Felis catus HSD17B4 (Hydroxysteroid 17-beta dehydrogenase 4)

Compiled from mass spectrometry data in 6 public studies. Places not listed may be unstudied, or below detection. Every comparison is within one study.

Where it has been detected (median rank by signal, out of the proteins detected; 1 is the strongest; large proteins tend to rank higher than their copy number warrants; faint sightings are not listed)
renal medulla | #95 of 2400 (1 study)
renal cortex | #150 of 2600 (1 study)
oocytes | #350 of 3200 (1 study)
heart | #260 of 530 (1 study)
brain | #690 of 1300 (1 study)
skeletal muscle | #910 of 2100 (1 study)
connective tissue | #1100 of 1800 (1 study)

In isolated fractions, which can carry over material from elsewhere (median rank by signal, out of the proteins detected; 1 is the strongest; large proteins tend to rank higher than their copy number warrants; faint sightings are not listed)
kidney, amyloid fibril extract | #36 of 390 (1 study)